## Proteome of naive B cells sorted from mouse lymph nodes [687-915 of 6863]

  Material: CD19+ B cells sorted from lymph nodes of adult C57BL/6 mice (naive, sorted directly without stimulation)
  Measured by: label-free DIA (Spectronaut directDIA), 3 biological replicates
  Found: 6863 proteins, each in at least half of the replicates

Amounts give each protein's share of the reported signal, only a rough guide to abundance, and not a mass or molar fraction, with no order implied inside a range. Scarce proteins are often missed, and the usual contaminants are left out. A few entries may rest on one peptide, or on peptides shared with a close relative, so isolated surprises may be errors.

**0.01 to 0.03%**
{"Symbol": "Abce1", "Accession": "P61222", "Protein": "ATP-binding cassette sub-family E member 1"}
{"Symbol": "Acad9", "Accession": "Q8JZN5", "Protein": "Complex I assembly factor ACAD9, mitochondrial"}
{"Symbol": "Acap1", "Accession": "Q8K2H4", "Protein": "Arf-GAP with coiled-coil, ANK repeat and PH domain-containing protein 1"}
{"Symbol": "Acot2", "Accession": "Q9QYR9", "Protein": "Acyl-coenzyme A thioesterase 2, mitochondrial"}
{"Symbol": "Adsl", "Accession": "P54822", "Protein": "Adenylosuccinate lyase"}
{"Symbol": "Ahnak", "Accession": "E9Q616", "Protein": "E9AHNAK nucleoprotein (desmoyokin)"}
{"Symbol": "Ahsa1", "Accession": "Q8BK64", "Protein": "Activator of 90 kDa heat shock protein ATPase homolog 1"}
{"Symbol": "Aifm1", "Accession": "Q9Z0X1", "Protein": "Apoptosis-inducing factor 1, mitochondrial"}
{"Symbol": "Ak2", "Accession": "Q9WTP6", "Protein": "Adenylate kinase 2, mitochondrial"}
{"Symbol": "Ankfy1", "Accession": "Q810B6", "Protein": "Rabankyrin-5"}
{"Symbol": "Ankrd44", "Accession": "B2RXR6", "Protein": "Serine/threonine-protein phosphatase 6 regulatory ankyrin repeat subunit B"}
{"Symbol": "Ap1g1", "Accession": "P22892", "Protein": "AP-1 complex subunit gamma-1"}
{"Symbol": "Ap1m1", "Accession": "P35585", "Protein": "AP-1 complex subunit mu-1"}
{"Symbol": "Ap2b1", "Accession": "Q9DBG3", "Protein": "AP-2 complex subunit beta"}
{"Symbol": "Arap1", "Accession": "Q4LDD4", "Protein": "Arf-GAP with Rho-GAP domain, ANK repeat and PH domain-containing protein 1"}
{"Symbol": "Arcn1", "Accession": "Q5XJY5", "Protein": "Coatomer subunit delta"}
{"Symbol": "Arid1a", "Accession": "A2BH40", "Protein": "AT-rich interactive domain-containing protein 1A"}
{"Symbol": "Atp6v1a", "Accession": "P50516", "Protein": "V-type proton ATPase catalytic subunit A"}
{"Symbol": "Atp8b4", "Accession": "A2ANX3", "Protein": "A2Phospholipid-transporting ATPase"}
{"Symbol": "B2m", "Accession": "P01887", "Protein": "Beta-2-microglobulin"}
{"Symbol": "Bcas2", "Accession": "Q9D287", "Protein": "Pre-mRNA-splicing factor SPF27"}
{"Symbol": "Bzw1", "Accession": "Q9CQC6", "Protein": "eIF5-mimic protein 2"}
{"Symbol": "Cad", "Accession": "B2RQC6", "Protein": "Multifunctional protein CAD"}
{"Symbol": "Camk2d", "Accession": "Q6PHZ2", "Protein": "Calcium/calmodulin-dependent protein kinase type II subunit delta"}
{"Symbol": "Capns1", "Accession": "O88456", "Protein": "Calpain small subunit 1"}
{"Symbol": "Card11", "Accession": "Q8CIS0", "Protein": "Caspase recruitment domain-containing protein 11"}
{"Symbol": "Cbx1", "Accession": "P83917", "Protein": "Chromobox protein homolog 1"}
{"Symbol": "Cd2ap", "Accession": "Q9JLQ0", "Protein": "CD2-associated protein"}
{"Symbol": "Cd79b", "Accession": "P15530", "Protein": "B-cell antigen receptor complex-associated protein beta chain"}
{"Symbol": "Clta", "Accession": "O08585", "Protein": "Clathrin light chain A"}
{"Symbol": "Cmpk2", "Accession": "Q3U5Q7", "Protein": "UMP-CMP kinase 2, mitochondrial"}
{"Symbol": "Cnbp", "Accession": "P53996", "Protein": "CCHC-type zinc finger nucleic acid binding protein"}
{"Symbol": "Cnot1", "Accession": "Q6ZQ08", "Protein": "CCR4-NOT transcription complex subunit 1"}
{"Symbol": "Copg1", "Accession": "Q9QZE5", "Protein": "Coatomer subunit gamma-1"}
{"Symbol": "Cpsf2", "Accession": "O35218", "Protein": "Cleavage and polyadenylation specificity factor subunit 2"}
{"Symbol": "Cpt1a", "Accession": "P97742", "Protein": "Carnitine O-palmitoyltransferase 1, liver isoform"}
{"Symbol": "Ctps2", "Accession": "P70303", "Protein": "CTP synthase 2"}
{"Symbol": "Ctsd", "Accession": "P18242", "Protein": "Cathepsin D"}
{"Symbol": "Ctss", "Accession": "O70370", "Protein": "Cathepsin S"}
{"Symbol": "Cyb5r3", "Accession": "Q9DCN2", "Protein": "NADH-cytochrome b5 reductase 3"}
{"Symbol": "Cyc1", "Accession": "Q9D0M3", "Protein": "Cytochrome c1, heme protein, mitochondrial"}
{"Symbol": "Cyria", "Accession": "Q8BHZ0", "Protein": "CYFIP-related Rac1 interactor A"}
{"Symbol": "Ddt", "Accession": "O35215", "Protein": "D-dopachrome decarboxylase"}
{"Symbol": "Dffa", "Accession": "O54786", "Protein": "DNA fragmentation factor subunit alpha"}
{"Symbol": "Diaph1", "Accession": "O08808", "Protein": "Protein diaphanous homolog 1"}
{"Symbol": "Dlst", "Accession": "Q9D2G2", "Protein": "Dihydrolipoyllysine-residue succinyltransferase component of 2-oxoglutarate dehydrogenase complex, mitochondrial"}
{"Symbol": "Dnaja1", "Accession": "P63037", "Protein": "DnaJ homolog subfamily A member 1"}
{"Symbol": "Dnaja2", "Accession": "Q9QYJ0", "Protein": "DnaJ homolog subfamily A member 2"}
{"Symbol": "Dnmt1", "Accession": "P13864", "Protein": "DNA (cytosine-5)-methyltransferase 1"}
{"Symbol": "Dnpep", "Accession": "Q9Z2W0", "Protein": "Aspartyl aminopeptidase"}
{"Symbol": "Dock10", "Accession": "Q8BZN6", "Protein": "Dedicator of cytokinesis protein 10"}
{"Symbol": "Dock11", "Accession": "A2AF47", "Protein": "Dedicator of cytokinesis protein 11"}
{"Symbol": "Dsp", "Accession": "E9Q557", "Protein": "Desmoplakin"}
{"Symbol": "Dync1li1", "Accession": "Q8R1Q8", "Protein": "Cytoplasmic dynein 1 light intermediate chain 1"}
{"Symbol": "Eef1b", "Accession": "O70251", "Protein": "Elongation factor 1-beta"}
{"Symbol": "Efr3a", "Accession": "Q8BG67", "Protein": "Protein EFR3 homolog A"}
{"Symbol": "Ehd1", "Accession": "Q9WVK4", "Protein": "EH domain-containing protein 1"}
{"Symbol": "Eif3d", "Accession": "O70194", "Protein": "Eukaryotic translation initiation factor 3 subunit D"}
{"Symbol": "Eif3e", "Accession": "P60229", "Protein": "Eukaryotic translation initiation factor 3 subunit E"}
{"Symbol": "Eif3l", "Accession": "Q8QZY1", "Protein": "Eukaryotic translation initiation factor 3 subunit L"}
{"Symbol": "Eif4b", "Accession": "Q8BGD9", "Protein": "Eukaryotic translation initiation factor 4B"}
{"Symbol": "Eif4g1", "Accession": "Q6NZJ6", "Protein": "Eukaryotic translation initiation factor 4 gamma 1"}
{"Symbol": "Emd", "Accession": "O08579", "Protein": "Emerin"}
{"Symbol": "Epc1", "Accession": "Q8C9X6", "Protein": "Enhancer of polycomb homolog 1"}
{"Symbol": "Farsa", "Accession": "Q8C0C7", "Protein": "Phenylalanine--tRNA ligase alpha subunit"}
{"Symbol": "Fcrla", "Accession": "Q920A9", "Protein": "Fc receptor-like A"}
{"Symbol": "Fnbp1", "Accession": "Q80TY0", "Protein": "Formin-binding protein 1"}
{"Symbol": "Frg1", "Accession": "P97376", "Protein": "Protein FRG1"}
{"Symbol": "Fth1", "Accession": "P09528", "Protein": "Ferritin heavy chain"}
{"Symbol": "G3bp1", "Accession": "P97855", "Protein": "Ras GTPase-activating protein-binding protein 1"}
{"Symbol": "Gar1", "Accession": "Q9CY66", "Protein": "H/ACA ribonucleoprotein complex subunit 1"}
{"Symbol": "Gatd3", "Accession": "Q9D172", "Protein": "Glutamine amidotransferase-like class 1 domain-containing protein 3, mitochondrial"}
{"Symbol": "Gdi1", "Accession": "P50396", "Protein": "Rab GDP dissociation inhibitor alpha"}
{"Symbol": "Gemin5", "Accession": "Q8BX17", "Protein": "Gem-associated protein 5"}
{"Symbol": "Gimap1", "Accession": "P70224", "Protein": "GTPase IMAP family member 1"}
{"Symbol": "Gimap8", "Accession": "Q75N62", "Protein": "GTPase IMAP family member 8"}
{"Symbol": "Gimap9", "Accession": "G3X987", "Protein": "GTPase IMAP family member 9"}
{"Symbol": "Gmfb", "Accession": "Q9CQI3", "Protein": "Glia maturation factor beta"}
{"Symbol": "Grk2", "Accession": "Q99MK8", "Protein": "Beta-adrenergic receptor kinase 1"}
{"Symbol": "Hars1", "Accession": "Q61035", "Protein": "Histidine--tRNA ligase, cytoplasmic"}
{"Symbol": "Hbb-b1", "Accession": "P02088", "Protein": "Hemoglobin subunit beta-1"}
{"Symbol": "Helz2", "Accession": "E9QAM5", "Protein": "3'-5' exoribonuclease HELZ2"}
{"Symbol": "Hip1r", "Accession": "Q9JKY5", "Protein": "Huntingtin-interacting protein 1-related protein"}
{"Symbol": "Hmga1", "Accession": "P17095", "Protein": "High mobility group protein HMG-I/HMG-Y"}
{"Symbol": "Hnrnpdl", "Accession": "Q9Z130", "Protein": "Heterogeneous nuclear ribonucleoprotein D-like"}
{"Symbol": "Hprt1", "Accession": "P00493", "Protein": "Hypoxanthine-guanine phosphoribosyltransferase"}
{"Symbol": "Hsd17b10", "Accession": "O08756", "Protein": "3-hydroxyacyl-CoA dehydrogenase type-2"}
{"Symbol": "Hspa1b", "Accession": "P17879", "Protein": "Heat shock 70 kDa protein 1B"}
{"Symbol": "Hvcn1", "Accession": "Q3U2S8", "Protein": "Voltage-gated hydrogen channel 1"}
{"Symbol": "Idh2", "Accession": "P54071", "Protein": "Isocitrate dehydrogenase [NADP], mitochondrial"}
{"Symbol": "Ifi204", "Accession": "P0DOV2", "Protein": "Interferon-activable protein 204"}
{"Symbol": "Igkc", "Accession": "P01837", "Protein": "Immunoglobulin kappa constant"}
{"Symbol": "Kars1", "Accession": "Q99MN1", "Protein": "Lysine--tRNA ligase"}
{"Symbol": "Khdrbs1", "Accession": "Q60749", "Protein": "KH domain-containing, RNA-binding, signal transduction-associated protein 1"}
{"Symbol": "Kif5b", "Accession": "Q61768", "Protein": "Kinesin-1 heavy chain"}
{"Symbol": "Letm1", "Accession": "Q9Z2I0", "Protein": "Mitochondrial proton/calcium exchanger protein"}
{"Symbol": "Lrrc47", "Accession": "Q505F5", "Protein": "Leucine-rich repeat-containing protein 47"}
{"Symbol": "Lrrc59", "Accession": "Q922Q8", "Protein": "Leucine-rich repeat-containing protein 59"}
{"Symbol": "Lsm4", "Accession": "Q9QXA5", "Protein": "U6 snRNA-associated Sm-like protein LSm4"}
{"Symbol": "Ly6d", "Accession": "P35459", "Protein": "Lymphocyte antigen 6D"}
{"Symbol": "Lypla2", "Accession": "Q9WTL7", "Protein": "Acyl-protein thioesterase 2"}
{"Symbol": "Map2k1", "Accession": "P31938", "Protein": "Dual specificity mitogen-activated protein kinase kinase 1"}
{"Symbol": "Map4", "Accession": "P27546", "Protein": "Microtubule-associated protein 4"}
{"Symbol": "Map4k1", "Accession": "P70218", "Protein": "Mitogen-activated protein kinase kinase kinase kinase 1"}
{"Symbol": "Mars1", "Accession": "Q68FL6", "Protein": "Methionine--tRNA ligase, cytoplasmic"}
{"Symbol": "Me2", "Accession": "Q99KE1", "Protein": "NAD-dependent malic enzyme, mitochondrial"}
{"Symbol": "Mical1", "Accession": "Q8VDP3", "Protein": "[F-actin]-monooxygenase MICAL1"}
{"Symbol": "Mndal", "Accession": "D0QMC3", "Protein": "Myeloid cell nuclear differentiation antigen-like protein"}
{"Symbol": "Mob1b", "Accession": "Q8BPB0", "Protein": "MOB kinase activator 1B"}
{"Symbol": "Mtap", "Accession": "Q9CQ65", "Protein": "S-methyl-5'-thioadenosine phosphorylase"}
{"Symbol": "Mtch2", "Accession": "Q791V5", "Protein": "Mitochondrial carrier homolog 2"}
{"Symbol": "Mtrex", "Accession": "Q9CZU3", "Protein": "Exosome RNA helicase MTR4"}
{"Symbol": "Myo18a", "Accession": "Q9JMH9", "Protein": "Unconventional myosin-XVIIIa"}
{"Symbol": "Myo1e", "Accession": "E9Q634", "Protein": "Unconventional myosin-Ie"}
{"Symbol": "Nans", "Accession": "Q99J77", "Protein": "N-acetylneuraminate-9-phosphate synthase"}
{"Symbol": "Nap1l4", "Accession": "Q78ZA7", "Protein": "Nucleosome assembly protein 1-like 4"}
{"Symbol": "Nasp", "Accession": "Q99MD9", "Protein": "Nuclear autoantigenic sperm protein"}
{"Symbol": "Ncbp1", "Accession": "Q3UYV9", "Protein": "Nuclear cap-binding protein subunit 1"}
{"Symbol": "Ncf1", "Accession": "Q09014", "Protein": "Neutrophil cytosol factor 1"}
{"Symbol": "Ncf4", "Accession": "P97369", "Protein": "Neutrophil cytosol factor 4"}
{"Symbol": "Nfkb1", "Accession": "P25799", "Protein": "Nuclear factor NF-kappa-B p105 subunit"}
{"Symbol": "Nfkb2", "Accession": "Q9WTK5", "Protein": "Nuclear factor NF-kappa-B p100 subunit"}
{"Symbol": "Npepps", "Accession": "Q11011", "Protein": "Puromycin-sensitive aminopeptidase"}
{"Symbol": "Nsun2", "Accession": "Q1HFZ0", "Protein": "RNA cytosine C(5)-methyltransferase NSUN2"}
{"Symbol": "Nt5c", "Accession": "Q9JM14", "Protein": "5'(3')-deoxyribonucleotidase, cytosolic type"}
{"Symbol": "Nup93", "Accession": "Q8BJ71", "Protein": "Nuclear pore complex protein Nup93"}
{"Symbol": "Nxf1", "Accession": "Q99JX7", "Protein": "Nuclear RNA export factor 1"}
{"Symbol": "Oat", "Accession": "P29758", "Protein": "Ornithine aminotransferase, mitochondrial"}
{"Symbol": "Ostf1", "Accession": "Q62422", "Protein": "Osteoclast-stimulating factor 1"}
{"Symbol": "Pabpc4", "Accession": "A3KFU5", "Protein": "A3Polyadenylate-binding protein"}
{"Symbol": "Pafah1b1", "Accession": "P63005", "Protein": "Platelet-activating factor acetylhydrolase IB subunit beta"}
{"Symbol": "Paics", "Accession": "Q9DCL9", "Protein": "Bifunctional phosphoribosylaminoimidazole carboxylase/phosphoribosylaminoimidazole succinocarboxamide synthetase"}
{"Symbol": "Pck2", "Accession": "Q8BH04", "Protein": "Phosphoenolpyruvate carboxykinase [GTP], mitochondrial"}
{"Symbol": "Pcna", "Accession": "P17918", "Protein": "Proliferating cell nuclear antigen"}
{"Symbol": "Pdcd10", "Accession": "Q8VE70", "Protein": "Programmed cell death protein 10"}
{"Symbol": "Pgm1", "Accession": "Q9D0F9", "Protein": "Phosphoglucomutase-1"}
{"Symbol": "Pi4ka", "Accession": "E9Q3L2", "Protein": "Phosphatidylinositol 4-kinase alpha"}
{"Symbol": "Pik3ap1", "Accession": "Q9EQ32", "Protein": "Phosphoinositide 3-kinase adapter protein 1"}
{"Symbol": "Plaa", "Accession": "P27612", "Protein": "Phospholipase A-2-activating protein"}
{"Symbol": "Plek", "Accession": "Q9JHK5", "Protein": "Pleckstrin"}
{"Symbol": "Plrg1", "Accession": "Q922V4", "Protein": "Pleiotropic regulator 1"}
{"Symbol": "Pold1", "Accession": "P52431", "Protein": "DNA polymerase delta catalytic subunit"}
{"Symbol": "Poldip3", "Accession": "Q8BG81", "Protein": "Polymerase delta-interacting protein 3"}
{"Symbol": "Ppp1ca", "Accession": "P62137", "Protein": "Serine/threonine-protein phosphatase PP1-alpha catalytic subunit"}
{"Symbol": "Ppp1r18", "Accession": "Q8BQ30", "Protein": "Phostensin"}
{"Symbol": "Ppp1r7", "Accession": "Q3UM45", "Protein": "Protein phosphatase 1 regulatory subunit 7"}
{"Symbol": "Prep", "Accession": "Q9QUR6", "Protein": "Prolyl endopeptidase"}
{"Symbol": "Prkcd", "Accession": "P28867", "Protein": "Protein kinase C delta type"}
{"Symbol": "Prkd2", "Accession": "Q8BZ03", "Protein": "Serine/threonine-protein kinase D2"}
{"Symbol": "Prpf31", "Accession": "Q8CCF0", "Protein": "U4/U6 small nuclear ribonucleoprotein Prp31"}
{"Symbol": "Prpsap2", "Accession": "Q8R574", "Protein": "Phosphoribosyl pyrophosphate synthase-associated protein 2"}
{"Symbol": "Psmc1", "Accession": "P62192", "Protein": "26S proteasome regulatory subunit 4"}
{"Symbol": "Psmc5", "Accession": "P62196", "Protein": "26S proteasome regulatory subunit 8"}
{"Symbol": "Psmd12", "Accession": "Q9D8W5", "Protein": "26S proteasome non-ATPase regulatory subunit 12"}
{"Symbol": "Psmd13", "Accession": "Q9WVJ2", "Protein": "26S proteasome non-ATPase regulatory subunit 13"}
{"Symbol": "Psmd5", "Accession": "Q8BJY1", "Protein": "26S proteasome non-ATPase regulatory subunit 5"}
{"Symbol": "Psmd6", "Accession": "Q99JI4", "Protein": "26S proteasome non-ATPase regulatory subunit 6"}
{"Symbol": "Ptpa", "Accession": "P58389", "Protein": "Serine/threonine-protein phosphatase 2A activator"}
{"Symbol": "Ptpn1", "Accession": "P35821", "Protein": "Tyrosine-protein phosphatase non-receptor type 1"}
{"Symbol": "Pygb", "Accession": "Q8CI94", "Protein": "Glycogen phosphorylase, brain form"}
{"Symbol": "Qars1", "Accession": "Q8BML9", "Protein": "Glutamine--tRNA ligase"}
{"Symbol": "Rab1b", "Accession": "Q9D1G1", "Protein": "Ras-related protein Rab-1B"}
{"Symbol": "Rab21", "Accession": "P35282", "Protein": "Ras-related protein Rab-21"}
{"Symbol": "Rab5a", "Accession": "Q9CQD1", "Protein": "Ras-related protein Rab-5A"}
{"Symbol": "Rad21", "Accession": "Q61550", "Protein": "Double-strand-break repair protein rad21 homolog"}
{"Symbol": "Ranbp1", "Accession": "P34022", "Protein": "Ran-specific GTPase-activating protein"}
{"Symbol": "Rangap1", "Accession": "P46061", "Protein": "Ran GTPase-activating protein 1"}
{"Symbol": "Rasa3", "Accession": "Q60790", "Protein": "Ras GTPase-activating protein 3"}
{"Symbol": "Rbm8a", "Accession": "Q9CWZ3", "Protein": "RNA-binding protein 8A"}
{"Symbol": "Rel", "Accession": "P15307", "Protein": "Proto-oncogene c-Rel"}
{"Symbol": "Rpa1", "Accession": "Q8VEE4", "Protein": "Replication protein A 70 kDa DNA-binding subunit"}
{"Symbol": "Rpia", "Accession": "P47968", "Protein": "Ribose-5-phosphate isomerase"}
{"Symbol": "Rpl13a", "Accession": "P19253", "Protein": "Large ribosomal subunit protein uL13"}
{"Symbol": "Rpl15", "Accession": "Q9CZM2", "Protein": "Large ribosomal subunit protein eL15"}
{"Symbol": "Rpl29", "Accession": "P47915", "Protein": "Large ribosomal subunit protein eL29"}
{"Symbol": "Rpl34", "Accession": "Q9D1R9", "Protein": "Large ribosomal subunit protein eL34"}
{"Symbol": "Rpl35", "Accession": "Q6ZWV7", "Protein": "Large ribosomal subunit protein uL29"}
{"Symbol": "Rpl36", "Accession": "P47964", "Protein": "Large ribosomal subunit protein eL36"}
{"Symbol": "Rpl37a", "Accession": "P61514", "Protein": "Large ribosomal subunit protein eL43"}
{"Symbol": "Rpl38", "Accession": "Q9JJI8", "Protein": "Large ribosomal subunit protein eL38"}
{"Symbol": "Rprd1b", "Accession": "Q9CSU0", "Protein": "Regulation of nuclear pre-mRNA domain-containing protein 1B"}
{"Symbol": "Rps15", "Accession": "P62843", "Protein": "Small ribosomal subunit protein uS19"}
{"Symbol": "Rps24", "Accession": "P62849", "Protein": "Small ribosomal subunit protein eS24"}
{"Symbol": "Rps27", "Accession": "Q6ZWU9", "Protein": "Small ribosomal subunit protein eS27"}
{"Symbol": "RTRAF", "Accession": "Q9CQE8", "Protein": "RNA transcription, translation and transport factor protein"}
{"Symbol": "Sart1", "Accession": "Q9Z315", "Protein": "U4/U6.U5 tri-snRNP-associated protein 1"}
{"Symbol": "Sdhb", "Accession": "Q9CQA3", "Protein": "Succinate dehydrogenase [ubiquinone] iron-sulfur subunit, mitochondrial"}
{"Symbol": "Sec24c", "Accession": "G3X972", "Protein": "G3Sec24 related gene family, member C (S. cerevisiae)"}
{"Symbol": "Septin11", "Accession": "Q8C1B7", "Protein": "Septin-11"}
{"Symbol": "Sfxn3", "Accession": "Q91V61", "Protein": "Sideroflexin-3"}
{"Symbol": "Sipa1", "Accession": "P46062", "Protein": "Signal-induced proliferation-associated protein 1"}
{"Symbol": "Slc25a4", "Accession": "P48962", "Protein": "ADP/ATP translocase 1"}
{"Symbol": "Smap2", "Accession": "Q7TN29", "Protein": "Stromal membrane-associated protein 2"}
{"Symbol": "Smarcc1", "Accession": "P97496", "Protein": "SWI/SNF complex subunit SMARCC1"}
{"Symbol": "Snw1", "Accession": "Q9CSN1", "Protein": "SNW domain-containing protein 1"}
{"Symbol": "Snx6", "Accession": "Q6P8X1", "Protein": "Sorting nexin-6"}
{"Symbol": "Sod2", "Accession": "P09671", "Protein": "Superoxide dismutase [Mn], mitochondrial"}
{"Symbol": "Son", "Accession": "Q9QX47", "Protein": "Protein SON"}
{"Symbol": "Sorl1", "Accession": "O88307", "Protein": "Sortilin-related receptor"}
{"Symbol": "Spcs2", "Accession": "Q9CYN2", "Protein": "Signal peptidase complex subunit 2"}
{"Symbol": "Stat3", "Accession": "P42227", "Protein": "Signal transducer and activator of transcription 3"}
{"Symbol": "Stk4", "Accession": "Q9JI11", "Protein": "Serine/threonine-protein kinase 4"}
{"Symbol": "Sucla2", "Accession": "Q9Z2I9", "Protein": "Succinate--CoA ligase [ADP-forming] subunit beta, mitochondrial"}
{"Symbol": "Suclg1", "Accession": "Q9WUM5", "Protein": "Succinate--CoA ligase [ADP/GDP-forming] subunit alpha, mitochondrial"}
{"Symbol": "Suclg2", "Accession": "Q9Z2I8", "Protein": "Succinate--CoA ligase [GDP-forming] subunit beta, mitochondrial"}
{"Symbol": "Supt6h", "Accession": "Q62383", "Protein": "Transcription elongation factor SPT6"}
{"Symbol": "Sympk", "Accession": "Q80X82", "Protein": "Symplekin"}
{"Symbol": "Tfam", "Accession": "P40630", "Protein": "Transcription factor A, mitochondrial"}
{"Symbol": "Thop1", "Accession": "Q8C1A5", "Protein": "Thimet oligopeptidase"}
{"Symbol": "Thumpd1", "Accession": "Q99J36", "Protein": "THUMP domain-containing protein 1"}
{"Symbol": "Tma7", "Accession": "Q8K003", "Protein": "Translation machinery-associated protein 7"}
{"Symbol": "Tnpo1", "Accession": "Q8BFY9", "Protein": "Transportin-1"}
{"Symbol": "Top2a", "Accession": "Q01320", "Protein": "DNA topoisomerase 2-alpha"}
{"Symbol": "Tpp2", "Accession": "Q64514", "Protein": "Tripeptidyl-peptidase 2"}
{"Symbol": "Trip12", "Accession": "G5E870", "Protein": "E3 ubiquitin-protein ligase TRIP12"}
{"Symbol": "Txn", "Accession": "P10639", "Protein": "Thioredoxin"}
{"Symbol": "U2af1", "Accession": "Q9D883", "Protein": "Splicing factor U2AF 35 kDa subunit"}
{"Symbol": "U2surp", "Accession": "Q6NV83", "Protein": "U2 snRNP-associated SURP motif-containing protein"}
{"Symbol": "Uba6", "Accession": "Q8C7R4", "Protein": "Ubiquitin-like modifier-activating enzyme 6"}
{"Symbol": "Ube2d3", "Accession": "P61079", "Protein": "Ubiquitin-conjugating enzyme E2 D3"}
{"Symbol": "Ubr4", "Accession": "A2AN08", "Protein": "E3 ubiquitin-protein ligase UBR4"}
{"Symbol": "Uchl3", "Accession": "Q9JKB1", "Protein": "Ubiquitin carboxyl-terminal hydrolase isozyme L3"}
{"Symbol": "Upf1", "Accession": "Q9EPU0", "Protein": "Regulator of nonsense transcripts 1"}
{"Symbol": "Uso1", "Accession": "Q9Z1Z0", "Protein": "General vesicular transport factor p115"}
{"Symbol": "Usp14", "Accession": "Q9JMA1", "Protein": "Ubiquitin carboxyl-terminal hydrolase 14"}
{"Symbol": "Usp39", "Accession": "Q3TIX9", "Protein": "Ubiquitin carboxyl-terminal hydrolase 39"}
{"Symbol": "Usp9x", "Accession": "P70398", "Protein": "Ubiquitin carboxyl-terminal hydrolase 9X"}
{"Symbol": "Vapa", "Accession": "Q9WV55", "Protein": "Vesicle-associated membrane protein-associated protein A"}
{"Symbol": "Was", "Accession": "P70315", "Protein": "Actin nucleation-promoting factor WAS"}